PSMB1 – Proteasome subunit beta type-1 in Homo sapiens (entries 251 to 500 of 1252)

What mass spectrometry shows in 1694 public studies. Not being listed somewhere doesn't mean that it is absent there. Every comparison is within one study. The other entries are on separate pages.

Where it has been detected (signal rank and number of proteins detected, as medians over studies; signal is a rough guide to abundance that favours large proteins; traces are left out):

- enteroids [no. 590 of 6300 (1 study)]
- JSQ-3 cells [no. 420 of 3300 (1 study)]
- skull bone marrow [no. 490 of 4300 (1 study)]
- sperm [no. 380 of 2600 (9 studies, middle half 180 to 520)]
- LNCaP cells [no. 530 of 5000 (8 studies, middle half 400 to 590)]
- A549 cells (Homo sapiens with Human adenovirus C serotype 5) [no. 560 of 5600 (1 study)]
- ERα-CALUX cells [no. 510 of 4700 (1 study)]
- JeKo-1 cells [no. 560 of 5500 (1 study)]
- HCT116 cells [no. 540 of 5100 (34 studies, middle half 390 to 660)]
- Calu-3 cells [no. 650 of 7400 (2 studies, 280 to 1000)]
- BT12 cells [no. 370 of 2400 (1 study)]
- OCI-AML2 cells [no. 550 of 5200 (2 studies, 400 to 690)]
- LM3 cells [no. 550 of 5300 (1 study)]
- MM6 cells [no. 580 of 5900 (1 study)]
- myocardium [no. 400 of 2800 (1 study)]
- pancreatic cancer cell lines [no. 450 of 3500 (1 study)]
- NCI-H23 cells [no. 560 of 5400 (2 studies, 520 to 600)]
- SK-MEL-28 cells [no. 640 of 7000 (2 studies, 520 to 760)]
- MIA PaCa-2 cells [no. 540 of 5100 (13 studies, middle half 450 to 580)]
- infected red blood cells (Plasmodium falciparum with Homo sapiens) [no. 330 of 1900 (1 study)]
- tear fluid and conjunctival cells [no. 250 of 1100 (1 study)]
- LOUCY cells [no. 460 of 3600 (1 study)]
- teratoma [no. 450 of 3400 (1 study)]
- LGG275 astrocytoma cells [no. 560 of 5300 (1 study)]
- OCI-AML3 cells [no. 500 of 4300 (3 studies, 420 to 600)]
- HPAF-II cells [no. 400 of 2700 (3 studies, 170 to 520)]
- honeycomb cyst airway [no. 460 of 3500 (1 study)]
- cervical squamous cell carcinoma cells [no. 610 of 6300 (1 study)]
- ileum [no. 460 of 3500 (1 study)]
- bone marrow mesenchymal stromal cells [no. 540 of 4800 (2 studies, 340 to 740)]
- 293T cells (Homo sapiens with Severe acute respiratory syndrome coronavirus 2) [no. 680 of 7600 (1 study)]
- 293T cells [no. 570 of 5400 (2 studies, 440 to 700)]
- OMM2.5 cells [no. 450 of 3400 (1 study)]
- cytotrophoblast progenitor cells [no. 420 of 2900 (1 study)]
- keratinocytes [no. 500 of 4100 (6 studies, 250 to 790)]
- KG-1a cells [no. 600 of 6000 (1 study)]
- primary hepatocytes [no. 550 of 4900 (3 studies, 300 to 620)]
- THP-1 macrophages [no. 440 of 3200 (11 studies, middle half 340 to 620)]
- PL-21 cells [no. 590 of 5700 (1 study)]
- P12-ICHIKAWA cells [no. 450 of 3300 (1 study)]
- H9 embryonic stem cells [no. 530 of 4600 (1 study)]
- SCaBER cells [no. 580 of 5400 (1 study)]
- OVCAR-8 cells [no. 610 of 6000 (3 studies, 320 to 1600)]
- cardiac fibroblasts [no. 440 of 3200 (2 studies, 390 to 500)]
- intestinal epithelial cell monolayers [no. 580 of 5500 (1 study)]
- Huh1 cells [no. 600 of 5900 (2 studies, 440 to 770)]
- H4 cells [no. 560 of 5100 (1 study)]
- CHLA-266 cells [no. 410 of 2700 (1 study)]
- CD8+ T cells [no. 380 of 2400 (4 studies, 150 to 680)]
- A549 cells [no. 620 of 6200 (31 studies, middle half 440 to 1000)]
- RKO cells [no. 540 of 4700 (8 studies, middle half 400 to 1100)]
- jejunal mucosa [no. 640 of 6400 (1 study)]
- induced neurons [no. 610 of 5900 (5 studies, 170 to 2600)]
- Panc 10.05 cells [no. 590 of 5500 (1 study)]
- A673 cells [no. 610 of 5900 (2 studies, 460 to 770)]
- lung tumor [no. 550 of 4700 (5 studies, 470 to 830)]
- CaOV3 cells [no. 570 of 5000 (1 study)]
- bone marrow leukemic blasts [no. 370 of 2200 (1 study)]
- AC16 cells [no. 640 of 6500 (2 studies, 630 to 660)]
- dermal lymphatic endothelial cells [no. 550 of 4600 (1 study)]
- RPTEC/TERT1 cells [no. 460 of 3300 (2 studies, 340 to 580)]
- trophectoderm stem cells [no. 440 of 3000 (1 study)]
- OCI-AML5 cells [no. 620 of 5900 (1 study)]
- oral squamous cell carcinoma [no. 540 of 4600 (1 study)]
- DKFZ-BT66 cells [no. 610 of 5700 (1 study)]
- SU.86.86 cells [no. 720 of 7900 (1 study)]
- SH-SY5Y cells [no. 680 of 7100 (16 studies, middle half 460 to 930)]
- U937 cells [no. 590 of 5400 (6 studies, 270 to 1800)]
- tumor pericytes [no. 610 of 5600 (1 study)]
- colorectal tumor [no. 520 of 4000 (5 studies, 380 to 700)]
- Mono-Mac-6 cells [no. 630 of 6000 (1 study)]
- ACHN cells [no. 480 of 3400 (1 study)]
- Purkinje cells [no. 470 of 3400 (1 study)]
- embryonic stem cells [no. 690 of 7100 (6 studies, 350 to 1600)]
- Ewing sarcoma cells [no. 700 of 7300 (1 study)]
- HUVEC-CS cells [no. 630 of 5900 (1 study)]
- 2102Ep cells [no. 460 of 3200 (1 study)]
- Huh7 cells [no. 680 of 6900 (13 studies, middle half 450 to 810)]
- ACH-3P cells [no. 420 of 2600 (1 study)]
- PEER cells [no. 480 of 3400 (1 study)]
- H4 neuroglioma cells [no. 490 of 3500 (1 study)]
- Kasumi-1 cells [no. 550 of 4500 (3 studies, 530 to 840)]
- bile [no. 370 of 2000 (2 studies, 250 to 500)]
- KG-1 cells [no. 640 of 6000 (1 study)]
- HMy2.C1R cells [no. 730 of 7700 (1 study)]
- T47D cells [no. 540 of 4300 (8 studies, middle half 490 to 740)]
- MDA-MB-231 cells [no. 530 of 4100 (40 studies, middle half 430 to 790)]
- NUGC cells [no. 390 of 2200 (1 study)]
- colorectal cancer organoids [no. 560 of 4600 (4 studies, 330 to 1500)]
- ME-1 cells [no. 630 of 5800 (1 study)]
- thrombus [no. 350 of 1800 (2 studies, 320 to 380)]
- C1R cells [no. 390 of 2200 (1 study)]
- NCH82 cells [no. 420 of 2600 (1 study)]
- astrocytes [no. 530 of 4000 (3 studies, 320 to 780)]
- OE33 cells [no. 560 of 4600 (2 studies, 480 to 650)]
- adipose-derived stem cells [no. 460 of 3100 (1 study)]
- Ishikawa cells [no. 610 of 5400 (2 studies, 260 to 960)]
- tear fluid [no. 410 of 2400 (7 studies, 280 to 430)]
- MCF10A cells [no. 560 of 4500 (10 studies, middle half 500 to 780)]
- T24 cells [no. 550 of 4400 (4 studies, 380 to 970)]
- NCI-H1650 cells [no. 490 of 3300 (1 study)]
- pericytes [no. 680 of 6500 (1 study)]
- SUIT-2 cells [no. 400 of 2300 (2 studies, 360 to 440)]
- MKN cells [no. 400 of 2200 (1 study)]
- peripheral blood leukemia cells [no. 630 of 5600 (3 studies, 620 to 900)]
- patient-derived tumoroids [no. 690 of 6600 (1 study)]
- AsPC-1 cells [no. 530 of 4000 (3 studies, 370 to 790)]
- KARPAS-45 cells [no. 490 of 3400 (1 study)]
- spleen [no. 480 of 3200 (1 study)]
- NCI-H660 cells [no. 820 of 9500 (1 study)]
- liver sinusoidal endothelial cells [no. 700 of 6800 (1 study)]
- anterior lens capsule [no. 630 of 5500 (1 study)]
- CD3+ T cells [no. 470 of 3100 (1 study)]
- choroid plexus organoids [no. 680 of 6300 (1 study)]
- monocytes [no. 460 of 2900 (4 studies, 200 to 850)]
- SQ20B cells [no. 480 of 3200 (1 study)]
- Capan-2 cells [no. 420 of 2400 (3 studies, 330 to 500)]
- acute myeloid leukemia cells [no. 560 of 4300 (1 study)]
- BT-20 cells [no. 660 of 6000 (2 studies, 160 to 1200)]
- coronary artery endothelial cells [no. 530 of 3900 (4 studies, 270 to 680)]
- OSU-CLL cells [no. 250 of 840 (1 study)]
- skeletal muscle fibers [no. 400 of 2200 (7 studies, 220 to 740)]
- SK-HEP-1 cells [no. 520 of 3600 (1 study)]
- aortic smooth muscle cells [no. 620 of 5300 (1 study)]
- pancreatic duct-like organoids [no. 620 of 5200 (2 studies, 530 to 710)]
- OPM-2 cells [no. 780 of 8100 (1 study)]
- bone marrow mesenchymal progenitor cells [no. 510 of 3500 (1 study)]
- kidney organoids [no. 540 of 3800 (2 studies, 490 to 580)]
- conventional CD4+ T cells [no. 470 of 3000 (1 study)]
- NB1 cells [no. 790 of 8300 (2 studies, 470 to 1100)]
- AML blasts [no. 660 of 5800 (2 studies, 640 to 680)]
- SUP-T1 cells [no. 450 of 2700 (2 studies, 360 to 540)]
- triple-negative breast cancer cells [no. 420 of 2300 (1 study)]
- jejunal enterocytes [no. 680 of 6200 (1 study)]
- mammary epithelial and breast cancer cell lines [no. 570 of 4300 (1 study)]
- HEL92.1.7 cells [no. 670 of 5800 (1 study)]
- regulatory T cells [no. 490 of 3100 (1 study)]
- Expi293F cells [no. 510 of 3400 (1 study)]
- HaCaT cells [no. 400 of 2100 (9 studies, middle half 370 to 470)]
- SIG-M5 cells [no. 670 of 5800 (1 study)]
- U2OS cells [no. 610 of 4800 (20 studies, middle half 440 to 1300)]
- OMM2.3 cells [no. 500 of 3300 (1 study)]
- iPSC-derived macrophages [no. 590 of 4500 (4 studies, 520 to 1300)]
- thyroid gland [no. 560 of 4000 (3 studies, 540 to 1600)]
- Caki-2 cells [no. 400 of 2100 (2 studies, 380 to 430)]
- ocular surface [no. 350 of 1600 (1 study)]
- QH cells [no. 530 of 3500 (1 study)]
- mitral valve [no. 480 of 3000 (1 study)]
- CFPAC-1 cells [no. 420 of 2200 (2 studies, 360 to 480)]
- MOLT-16 cells [no. 520 of 3400 (1 study)]
- KYSE-270 cells [no. 810 of 8300 (1 study)]
- head and neck squamous cell carcinoma tumor [no. 860 of 9200 (1 study)]
- low-grade serous ovarian cancer cells [no. 520 of 3400 (1 study)]
- BJ-5ta cells [no. 720 of 6400 (1 study)]
- A549 cells (Homo sapiens with Severe acute respiratory syndrome coronavirus 2) [no. 570 of 4100 (4 studies, 480 to 1100)]
- 22Rv1 cells [no. 640 of 5100 (9 studies, middle half 510 to 690)]
- jejunal enteroids [no. 740 of 6700 (1 study)]
- foreskin fibroblasts [no. 490 of 3000 (3 studies, 460 to 1900)]
- exocrine pancreas [no. 690 of 5800 (2 studies, 680 to 700)]
- pancreatic neuroendocrine neoplasm [no. 750 of 7000 (1 study)]
- colon organoids [no. 520 of 3300 (3 studies, 390 to 680)]
- reticulocytes [no. 310 of 1200 (1 study)]
- RPMI-8226 cells [no. 710 of 6200 (2 studies, 430 to 990)]
- SW480 cells [no. 730 of 6500 (9 studies, middle half 500 to 1500)]
- podocytes [no. 470 of 2700 (2 studies, 400 to 540)]
- hippocampal graft (Homo sapiens with Mus musculus) [no. 790 of 7600 (1 study)]
- SiHa cells (Homo sapiens with Human papillomavirus type 16) [no. 570 of 3900 (1 study)]
- skin dermal-epidermal junction [no. 280 of 920 (1 study)]
- PLB-985 cells [no. 700 of 5900 (1 study)]
- monocyte-derived macrophages [no. 570 of 3900 (10 studies, middle half 490 to 710)]
- cortical organoids [no. 630 of 4800 (5 studies, 500 to 930)]
- TT cells [no. 820 of 8100 (1 study)]
- C-28/I2 cells [no. 570 of 3800 (1 study)]
- trophoblast stem cells [no. 660 of 5200 (2 studies, 440 to 880)]
- bone marrow stromal stem cells [no. 560 of 3700 (1 study)]
- monocytes (Homo sapiens with Zika virus) [no. 490 of 2800 (1 study)]
- HPAC cells [no. 450 of 2400 (3 studies, 330 to 530)]
- iPSC-derived cardiomyocytes [no. 620 of 4600 (8 studies, middle half 530 to 700)]
- telencephalic organoids [no. 710 of 5900 (1 study)]
- pancreatic tumor [no. 660 of 5100 (4 studies, 440 to 1200)]
- articular cartilage [no. 580 of 3800 (2 studies, 370 to 780)]
- gastric cancer cell lines [no. 800 of 7500 (1 study)]
- Huh-7 Lunet cells [no. 480 of 2700 (1 study)]
- dental pulp stem cells [no. 610 of 4400 (1 study)]
- BE(2)-C cells [no. 690 of 5400 (2 studies, 590 to 780)]
- Huh7 xenograft tumor (Homo sapiens with Mus musculus) [no. 620 of 4400 (1 study)]
- HK-2 cells [no. 630 of 4600 (2 studies, 580 to 680)]
- pancreatic tumor epithelium [no. 520 of 3200 (1 study)]
- CD4+CCR6+ T cells [no. 660 of 5000 (1 study)]
- breast tumor [no. 530 of 3200 (9 studies, middle half 460 to 540)]
- SGBS preadipocytes [no. 480 of 2600 (1 study)]
- right ventricle myocardium [no. 480 of 2600 (1 study)]
- pancreatic ductal adenocarcinoma cells [no. 360 of 1400 (1 study)]
- SW620 cells [no. 660 of 5000 (6 studies, 440 to 2900)]
- peripheral blood mononuclear cells [no. 720 of 5900 (5 studies, 190 to 1800)]
- MM.1S cells [no. 710 of 5600 (8 studies, middle half 610 to 1100)]
- U1 cells (Homo sapiens with Human immunodeficiency virus 1) [no. 750 of 6400 (1 study)]
- CCRF-CEM cells [no. 570 of 3600 (1 study)]
- lung alveoli [no. 390 of 1700 (1 study)]
- cancer cell lines [no. 790 of 6900 (2 studies, 460 to 1100)]
- SUM159PT cells [no. 710 of 5600 (6 studies, 260 to 2300)]
- olfactory mucosa [no. 550 of 3300 (1 study)]
- mature scar [no. 360 of 1400 (1 study)]
- BeWo b30 cells [no. 600 of 4000 (1 study)]
- Hs 766T cells [no. 460 of 2400 (2 studies, 430 to 500)]
- MD55A3 cells [no. 830 of 7700 (1 study)]
- thoracic aorta [no. 780 of 6800 (1 study)]
- MCF7-TR cells [no. 530 of 3100 (1 study)]
- synovial fibroblasts [no. 610 of 4100 (2 studies, 500 to 720)]
- neurons [no. 720 of 5800 (1 study)]
- ABC-1 cells [no. 550 of 3300 (1 study)]
- MDA-MB-468 cells [no. 720 of 5600 (5 studies, 360 to 1100)]
- neural progenitor cells [no. 730 of 5700 (5 studies, 480 to 840)]
- cartilage chondrocytes [no. 530 of 3100 (1 study)]
- gingival crevicular fluid [no. 290 of 880 (1 study)]
- Huh7 cells (Homo sapiens with SARS coronavirus) [no. 770 of 6500 (1 study)]
- skin-derived mast cells [no. 620 of 4100 (1 study)]
- UT-7 cells [no. 740 of 5900 (1 study)]
- brainstem [no. 610 of 4000 (1 study)]
- Caki-1 cells [no. 460 of 2200 (3 studies, 450 to 510)]
- SeAx cells [no. 570 of 3500 (1 study)]
- iPSC-derived dopaminergic neurons [no. 910 of 8800 (1 study)]
- MAST109 cells [no. 910 of 8700 (1 study)]
- iPSC-derived microglia [no. 680 of 4800 (4 studies, 430 to 1100)]
- UPMD2 cells [no. 550 of 3200 (1 study)]
- subcutaneous adipose tissue [no. 550 of 3100 (4 studies, 410 to 1400)]
- epidermal keratinocytes [no. 540 of 2900 (3 studies, 280 to 620)]
- skeletal muscle myotubes [no. 580 of 3400 (2 studies, 530 to 630)]
- VCaP cells [no. 780 of 6300 (2 studies, 740 to 830)]
- pancreas [no. 590 of 3600 (6 studies, 540 to 850)]
- Mast97 cells [no. 930 of 8700 (1 study)]
- esophageal epithelium [no. 500 of 2500 (1 study)]
- liver [no. 680 of 4700 (21 studies, middle half 500 to 860)]
- bladder cancer cell lines [no. 690 of 4900 (1 study)]
- epidermis [no. 430 of 1900 (5 studies, 260 to 710)]
- PL45 cells [no. 500 of 2500 (1 study)]
- skin tumor [no. 800 of 6500 (1 study)]
- iPSC-derived endothelial cells [no. 820 of 6700 (1 study)]
- gastric tumor tissue immune cells [no. 400 of 1600 (1 study)]
- brainstem organoids [no. 550 of 3000 (1 study)]
- adrenal gland [no. 800 of 6300 (3 studies, 320 to 1900)]
- blood [no. 470 of 2200 (2 studies, 390 to 550)]
- Ewing sarcoma xenograft tumors (Homo sapiens with Mus musculus) [no. 750 of 5600 (1 study)]
- soleus muscle [no. 690 of 4700 (2 studies, 610 to 770)]
- decidua [no. 440 of 1900 (1 study)]
- RPE1 cells [no. 560 of 3000 (5 studies, 330 to 920)]
- hTERT-BJ-5ta fibroblasts [no. 490 of 2300 (1 study)]
- SK-N-SH cells (Homo sapiens with West Nile virus) [no. 580 of 3200 (1 study)]
- myoblasts [no. 530 of 2700 (2 studies, 470 to 590)]
- Hep3B2.1-7 cells [no. 830 of 6600 (1 study)]